# E3 ubiquitin-protein ligase synoviolin (Syvn1) in Mus musculus [Q9DBY1]

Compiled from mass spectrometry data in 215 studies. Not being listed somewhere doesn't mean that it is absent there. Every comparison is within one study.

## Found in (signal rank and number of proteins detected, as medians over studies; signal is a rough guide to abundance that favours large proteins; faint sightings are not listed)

* forebrain excitatory neurons — rank 1000 of 4700 (1 study)
* mini-oocytes — rank 1300 of 6000 (1 study)
* MII oocytes — rank 1400 of 5200 (3 studies, 1100 to 2800)
* Paneth cells (Mus musculus with Salmonella enterica) — rank 1400 of 4600 (1 study)
* Paneth cells — rank 1400 of 4600 (1 study)
* pancreas — rank 1900 of 7000 (3 studies, 1500 to 2100)
* intestinal epithelial cells — rank 2000 of 7300 (1 study)
* late 1-cell embryo — rank 1800 of 5200 (2 studies, 1300 to 2300)
* MIN6 cells — rank 2200 of 8300 (1 study)
* NSC-34 cells — rank 2100 of 6300 (1 study)
* dorsal root ganglion — rank 2300 of 7900 (3 studies, 1700 to 3000)
* primary neurons — rank 2600 of 9200 (1 study)
* late 2-cell embryo — rank 2000 of 5200 (2 studies, 1500 to 2500)
* N9 microglia — rank 2200 of 6300 (1 study)
* liver-recruited macrophages — rank 1900 of 4600 (1 study)
* paw skin — rank 2400 of 6900 (2 studies, 2000 to 2700)
* testis — rank 2400 of 6600 (6 studies, 2100 to 4500)
* macrophages — rank 2300 of 5500 (2 studies, 2000 to 2500)
* cardiomyocytes — rank 2300 of 5500 (1 study)
* pancreatic islets — rank 2600 of 7200 (4 studies, 1900 to 3900)
* spleen B cells — rank 2400 of 5900 (2 studies)
* spinal cord macrophages — rank 3000 of 8400 (1 study)
* gonadal white adipocytes — rank 2900 of 7600 (1 study)
* hematopoietic progenitor cells — rank 2700 of 6600 (1 study)
* bone marrow-derived macrophages — rank 2600 of 6200 (6 studies, 2400 to 4000)
* cultured hippocampal neurons — rank 2300 of 4400 (1 study)
* stomach — rank 3100 of 8000 (2 studies, 3000 to 3100)
* oocytes — rank 2100 of 3600 (2 studies, 2000 to 2100)
* cerebellum — rank 2800 of 6700 (2 studies, 2000 to 3600)
* activated B cells — rank 3100 of 7800 (2 studies)
* cultured microglia — rank 3000 of 7000 (1 study)
* gastric epithelial cells — rank 2400 of 4400 (1 study)
* retina — rank 2800 of 6100 (3 studies, 2400 to 3100)
* fibroblasts — rank 3200 of 7900 (1 study)
* cardiac outflow tract — rank 2900 of 6200 (1 study)
* calvarial osteoblasts — rank 2500 of 4800 (1 study)
* cortical astrocytes — rank 3000 of 6500 (1 study)
* round spermatids — rank 3000 of 6100 (2 studies, 2700 to 3200)
* cortical neurons — rank 3200 of 6900 (3 studies, 1900 to 5700)
* sciatic nerve — rank 3200 of 7000 (3 studies, 1900 to 3200)
* liver — rank 3000 of 5900 (35 studies, middle half 2600 to 3400)
* spleen — rank 3500 of 8200 (6 studies, 3100 to 3800)
* MH22a cells — rank 3100 of 6300 (1 study)
* epididymal white adipose tissue — rank 3100 of 6200 (3 studies, 2500 to 3600)
* hepatocytes — rank 3300 of 7100 (2 studies, 2700 to 4000)
* NIH-3T3 cells — rank 3000 of 5800 (4 studies, 2500 to 3600)
* intestine — rank 3600 of 8000 (1 study)
* small intestine epithelium — rank 2700 of 4200 (2 studies, 2400 to 2900)
* sperm — rank 2800 of 4700 (2 studies, 2000 to 3600)
* subcutaneous adipose tissue — rank 3800 of 8700 (1 study)
* γδT17 cells — rank 3200 of 6100 (1 study)
* marginal zone B cells — rank 2900 of 4900 (1 study)
* splenic marginal zone B cells — rank 2900 of 4900 (1 study)
* RAW264.7 cells — rank 3000 of 5100 (2 studies, 2900 to 3100)
* primary myoblasts — rank 2700 of 4100 (1 study)
* lung — rank 3800 of 7900 (7 studies, 2500 to 4500)
* sublingual gland — rank 2700 of 3900 (1 study)
* IMG microglial cells — rank 3800 of 7700 (2 studies, 2600 to 5100)
* colon — rank 4100 of 8800 (3 studies, 3400 to 5500)
* B cells — rank 3400 of 6000 (1 study)
* muscle stem cells — rank 3700 of 6900 (1 study)
* visceral adipose tissue — rank 4100 of 8700 (1 study)
* brain endothelial cells — rank 3800 of 7200 (1 study)
* bone marrow pro/pre-B cells — rank 2900 of 4200 (1 study)
* colon epithelial cells — rank 3400 of 5800 (4 studies, 2000 to 4300)
* mIMCD-3 cells — rank 3100 of 4700 (1 study)
* pancreatic cancer organoids — rank 3300 of 5100 (1 study)
* ileum — rank 3600 of 6100 (1 study)
* thoracic aorta — rank 4100 of 7900 (1 study)
* Neuro-2a cells — rank 3900 of 7200 (2 studies, 2900 to 5000)
* embryonic fibroblasts — rank 3800 of 6700 (9 studies, middle half 2800 to 4300)
* lung tumor — rank 3500 of 5500 (1 study)
* pancreatic cancer cells — rank 3900 of 7100 (1 study)
* AML cells — rank 3500 of 5600 (1 study)
* thymus — rank 4200 of 7900 (2 studies, 4100 to 4300)
* blood myeloid cells — rank 3700 of 6000 (1 study)
* kidney — rank 4200 of 7400 (7 studies, 3100 to 5400)
* striatum — rank 4300 of 7800 (3 studies, 2400 to 4600)
* hippocampus — rank 4000 of 6900 (4 studies, 1900 to 5000)
* CD8+ T cells — rank 4200 of 7400 (4 studies, 3400 to 4800)
* anterior presomitic mesoderm — rank 4200 of 7500 (1 study)
* microglia — rank 3900 of 6500 (6 studies, 1200 to 5800)
* Th2 cells — rank 4100 of 7200 (2 studies, 3900 to 4400)
* hippocampal neurons — rank 4200 of 7300 (2 studies, 3300 to 5100)
* thalamus — rank 4600 of 8800 (1 study)
* posterior presomitic mesoderm — rank 4200 of 7400 (1 study)
* ML-1 cells — rank 4100 of 7000 (1 study)
* proximal colon — rank 3800 of 5900 (1 study)
* cerebral cortex — rank 4200 of 7200 (3 studies, 4200 to 4300)
* somites — rank 4300 of 7500 (1 study)
* kidney glomerulus — rank 4700 of 8800 (1 study)
* brain — rank 4200 of 6800 (10 studies, middle half 2900 to 4500)
* prefrontal cortex — rank 4100 of 6400 (1 study)
* B16-F10 cells — rank 4400 of 7400 (1 study)
* small intestine — rank 4300 of 6900 (1 study)
* distal colon — rank 4000 of 6000 (1 study)
* brown adipose tissue — rank 4400 of 7000 (2 studies, 3700 to 5100)
* heart — rank 4300 of 6800 (2 studies, 4200 to 4500)
* BV-2 cells — rank 4200 of 6200 (3 studies, 2500 to 4300)
* hypothalamus — rank 4400 of 6800 (2 studies, 4300 to 4400)
* colon epithelium (Mus musculus with Citrobacter rodentium) — rank 4200 of 6300 (1 study)
* splenic red pulp macrophages — rank 4300 of 6400 (1 study)
* CD4+ T cells — rank 4700 of 7400 (3 studies, 4200 to 4700)
* cytotoxic T cells — rank 4400 of 6400 (2 studies, 4000 to 4700)
* ovary — rank 4900 of 7900 (1 study)
* skeletal muscle — rank 4800 of 7500 (2 studies, 3800 to 5800)
* Hepa 1-6 cells — rank 4900 of 7800 (1 study)
* spermatocytes — rank 4700 of 7000 (1 study)
* hepatoma cells — rank 5300 of 8600 (1 study)
* spinal cord stem cell cultures — rank 5000 of 7700 (1 study)
* T cells — rank 5000 of 7400 (1 study)
* forebrain — rank 5100 of 7600 (1 study)
* glomeruli — rank 6100 of 9700 (1 study)
* blood progenitor cells — rank 5700 of 8300 (1 study)

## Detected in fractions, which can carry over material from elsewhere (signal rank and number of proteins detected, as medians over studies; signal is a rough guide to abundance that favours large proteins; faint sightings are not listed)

* testis, extracellular vesicles — rank 78 of 500 (1 study)
* mesothelial cells, membranes — rank 1500 of 6000 (1 study)
* small intestinal epithelial cells, membranes — rank 1800 of 6400 (1 study)
* bone marrow, membranes — rank 2200 of 8500 (1 study)

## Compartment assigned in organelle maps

* endoplasmic reticulum and golgi apparatus — E14TG2a cells
* endoplasmic reticulum — cortical neurons

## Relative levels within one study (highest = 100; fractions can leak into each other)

* late 1-cell embryo 100, late 2-cell embryo 84, 4-cell embryo 83, MII oocytes 72, down to blastocyst 27
* cultured microglia 100, BV-2 cells 39, microglia 30
* dorsal root ganglion 100, sciatic nerve 91, paw skin 47, dorsal spinal cord 38
* fractions of 4T1 cells: 2800 g pellet 100, motile vesicles 79, blebbisomes 69, large extracellular vesicles 27

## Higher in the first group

* LPS + IL-4 stimulation vs naive [primary B cells from mouse lymph nodes, activated in culture]: 2.1-fold (n=3)
* activated vs naive [primary B cells from mouse lymph nodes]: 1.9-fold (n=3)
* TLR9 ligand added vs none, in wild-type B cells stimulated with anti-IgM and anti-CD40 [splenic CD23+ B cells from mice, purified and stimulated in vitro]: 1.3-fold (n=4)
* TLR9 ligand added vs none, in Rock1 knockout B cells stimulated with anti-IgM and anti-CD40 [splenic CD23+ B cells from mice, purified and stimulated in vitro]: 1.3-fold (n=4)
* anti-CD40 + IL-4 (40 h) vs naive [B cells purified from lymph nodes of adult C57BL/6 mice]: 1.7-fold (n=3)
* 24 h starvation vs untreated [cultured Kras-driven mouse cancer cells (PMXS vector control line)]: 1.4-fold (n=3)
* CD3/CD28 activation for 24 h vs non-stimulated, empty vector [primary CD4+ T cells from mice transduced with an empty vector]: 1.8-fold (n=4)
* CD3/CD28 activation for 48 h vs non-stimulated, empty vector [primary CD4+ T cells from mice transduced with an empty vector]: 2-fold (n=4)
* wild-type C. rodentium-attached cells (6 dpi) vs uninfected [EpCAM+ colonic epithelial cells sorted from distal colon of C57BL/6 mice]: 1.4-fold (n=3)
* CRM12 C. rodentium-attached cells (6 dpi) vs uninfected [EpCAM+ colonic epithelial cells sorted from distal colon of C57BL/6 mice]: 1.5-fold (n=3)
* CYLD-deficient vs wild-type, day 3 of reprogramming [mouse embryonic fibroblasts and early iPSC colonies during reprogramming with Yamanaka factors]: 1.6-fold (n=3)
* Pkd1nl/nl vs wild type [extracted fraction of kidneys from mice]: 5.9-fold (n=4)
* postnatal day 15 vs day 10 [oocytes isolated from mouse ovaries]: 2.1-fold (n=6)
* chronic hypoxia vs standard chow diet (normoxia) [right ventricle of adult mice]: 2-fold (n=4)
* fluvastatin pre-treatment vs none, both LPS + IL-4 in cholesterol-free medium [splenic B cells from adult C57BL/6J mice]: 1.6-fold (n=4)

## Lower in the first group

* 4 weeks vs 1 week of age [brain of C57BL/6J mice]: 1.7-fold (n=9)
* CDAHFD vs regular chow [liver of mice]: 1.8-fold (n=6)
* high-fat diet vs normal chow diet [liver of mice]: 1.5-fold (n=8)
* morula vs 8-cell embryo [mouse oocytes and preimplantation embryos]: 1.5-fold (n=3)
* Erk1 R84S vs wild-type Erk1, day 3 [NIH3T3 mouse fibroblast stable clones expressing human Erk1]: 1.7-fold (n=3)
* round spermatids vs late diplotene spermatocytes [sorted male germ cells from mouse testis]: 1.7-fold (n=3)
* 14-week-old vs 4-week-old females [sciatic nerve of C57BL/6J mice]: 1.5-fold (n=3)

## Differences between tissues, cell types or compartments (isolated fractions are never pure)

* MoVes vs small EVs [extracellular vesicles from mouse 4T1 breast cancer cells]: quantified only in MoVes (n=3)
* MoVes vs large EVs [extracellular vesicles from mouse 4T1 breast cancer cells]: 2.2-fold higher (n=3)
* dorsal spinal cord vs dorsal root ganglia [Mus musculus]: 2.5-fold lower (n=6)
* kidney vs liver, ZT7 [Mus musculus nuclear extract]: 4.9-fold lower (n=3)
* liver vs brain [Mus musculus]: 1.5-fold higher (n=2)

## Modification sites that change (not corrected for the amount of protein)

* S608 phosphorylation (Q9DBY1): chronic insulin vs untreated, both insulin-stimulated [mouse 3T3-L1 adipocytes differentiated in culture]: 2.7-fold lower (n=4)
* S608 phosphorylation (Q9DBY1): dexamethasone vs untreated, both insulin-stimulated [mouse 3T3-L1 adipocytes differentiated in culture]: 2-fold lower (n=4)
* S608 phosphorylation (Q9DBY1): dexamethasone vs untreated, both unstimulated [mouse 3T3-L1 adipocytes differentiated in culture]: 1.9-fold lower (n=4)
* S608 phosphorylation (Q9DBY1): TNF vs untreated, both unstimulated [mouse 3T3-L1 adipocytes differentiated in culture]: 1.9-fold lower (n=4)
* S608 phosphorylation (Q9DBY1): pilocarpine-induced status epilepticus vs mock treatment, both 4 h after, diazepam given to both [hippocampus of adult male C57BL/6N mice]: 1.8-fold higher (n=4)
* S608 phosphorylation (Q9DBY1): 32 °C vs 37 °C, both in 350 mOsm/l medium [quiescent primary lung fibroblasts from mice, grown to confluence in culture]: 1.9-fold lower (n=2)
* S608 phosphorylation (Q9DBY1): day 3 vs day 1 after plating, wild-type Erk1 [mouse NIH3T3 cell clones stably expressing human Erk1]: 2.9-fold lower (n=3)
* S608 phosphorylation (Q9DBY1): day 3 vs day 1 after plating, Erk1 R84H [mouse NIH3T3 cell clones stably expressing human Erk1]: 2.1-fold lower (n=3)